# DNAJB11 J domain-containing protein in Gallus gallus

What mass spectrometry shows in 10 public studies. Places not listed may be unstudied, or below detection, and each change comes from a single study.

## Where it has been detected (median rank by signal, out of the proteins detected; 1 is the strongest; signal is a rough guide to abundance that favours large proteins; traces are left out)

- bursa of Fabricius (Gallus gallus with Reticuloendotheliosis virus)  #680 of 5600 (1 study)
- midbrain  #790 of 5800 (1 study)
- embryonic fibroblasts  #530 of 2300 (1 study)
- brain  #1100 of 6300 (1 study)
- liver  #840 of 3300 (2 studies, 550 to 1100)
- chondrogenic micromass culture  #1600 of 5900 (1 study)
- DT40 cells  #2100 of 5100 (2 studies, 1700 to 2500)

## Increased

- day 15 vs day 1 of chondrogenic culture — chondrogenic micromass cultures from chicken embryonic limb bud chondroprogenitor cells — 1.8x (n=3)
- day 6 vs day 1 of chondrogenic culture — chondrogenic micromass cultures from chicken embryonic limb bud chondroprogenitor cells — 1.8x (n=3)

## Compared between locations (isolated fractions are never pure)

- migrasomes (collagen) vs cell body — Gallus gallus embryo cells — 2.7x higher (n=3)
- migrasomes (trypsin) vs cell body — Gallus gallus embryo cells — 2.6x higher (n=2)